## KLHL6 – Kelch-like protein 6 in Homo sapiens

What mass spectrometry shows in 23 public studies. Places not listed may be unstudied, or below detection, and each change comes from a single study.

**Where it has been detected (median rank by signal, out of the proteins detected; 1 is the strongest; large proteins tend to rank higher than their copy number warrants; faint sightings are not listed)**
  lymphoma cell lines — no. 1200 of 9100 (1 study)
  ME-1 cells — no. 2100 of 5800 (1 study)
  Burkitt lymphoma tumor — no. 2000 of 4900 (1 study)
  KG-1 cells — no. 2400 of 6000 (1 study)
  SET-2 cells — no. 2400 of 5900 (1 study)
  SKM-1 cells — no. 2500 of 6000 (1 study)
  Kasumi-1 cells — no. 2500 of 5900 (1 study)
  OPM-2 cells — no. 3000 of 8100 (1 study)
  NB4 cells — no. 2600 of 6000 (1 study)
  BeWo b30 cells — no. 2200 of 4000 (1 study)
  RS4;11 cells — no. 2700 of 5800 (1 study)
  SK-N-BE(2) cells — no. 3300 of 7600 (1 study)
  PLB-985 cells — no. 2900 of 5900 (1 study)
  HL-60 cells — no. 2900 of 5700 (1 study)
  Mono-Mac-6 cells — no. 3200 of 6000 (1 study)
  Ramos cells — no. 3500 of 6800 (1 study)
  HEL92.1.7 cells — no. 3400 of 5800 (1 study)
  bone marrow mesenchymal stromal cells — no. 3400 of 5800 (1 study)
  OCI-AML5 cells — no. 3400 of 5900 (1 study)
  synovial fibroblasts — no. 3500 of 6000 (1 study)
  OCI-Ly1 cells — no. 4100 of 7900 (1 study)
  Jurkat cells — no. 4100 of 7700 (3 studies, 3500 to 4700)
  CD4+ T cells — no. 4100 of 7700 (1 study)
  MV4-11 cells — no. 4100 of 7400 (3 studies, 3500 to 5000)
  LP-1 cells — no. 4400 of 8100 (1 study)
  MM.1S cells — no. 4200 of 6900 (4 studies, 3800 to 4400)
  cultured cancer cells — no. 4600 of 8300 (1 study)
  KG-1a cells — no. 4100 of 6000 (1 study)
  NALM-6 cells — no. 5600 of 8100 (1 study)

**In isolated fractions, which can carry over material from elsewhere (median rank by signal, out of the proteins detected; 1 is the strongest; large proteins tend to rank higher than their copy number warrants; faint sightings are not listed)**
  KE-37 cells, centrosomes — no. 570 of 3000 (1 study)

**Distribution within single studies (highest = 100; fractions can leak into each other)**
  ME-1 cells 100, KG-1 cells 76, SKM-1 cells 75, SET-2 cells 75, down to KG-1a cells 25
  MN-60 cells 100, 380 cells 74, MOLT-13 cells 63, COG-LL-402h cells 63, down to A3 cells 21

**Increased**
  EZH2 inhibitor vs DMSO [human OCI-Ly18 diffuse large B cell lymphoma cells]: 1.6-fold (n=4)

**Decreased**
  EBV infection (4 days) vs uninfected [primary B cells isolated from human peripheral blood and cultured]: 2-fold (n=3)
  EBV infection (7 days) vs uninfected [primary B cells isolated from human peripheral blood and cultured]: 2.5-fold (n=3)
  EBV infection (14 days) vs uninfected [primary B cells isolated from human peripheral blood and cultured]: 4-fold (n=3)
  EBV infection (28 days) vs uninfected [primary B cells isolated from human peripheral blood and cultured]: 5-fold (n=3)
  E14 (1 µM, 18 h) vs DMSO [human MM.1S multiple myeloma cells]: 5.5-fold (n=4)

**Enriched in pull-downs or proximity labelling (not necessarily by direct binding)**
  TurboID-CSN5 with biotin vs without biotin [streptavidin pull-downs from human RPMI8226 cells expressing TurboID-CSN5]: quantified only in biotin (n=3)

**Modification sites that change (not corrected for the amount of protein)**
  K139 GlyGly(K) remnant of ubiquitin and ISG15 conjugation (Q8WZ60): ISG15 knockdown vs control [lipid droplets isolated from oleic acid-treated, Mycobacterium tuberculosis-infected human THP-1 macrophages]: quantified only in Control (n=3)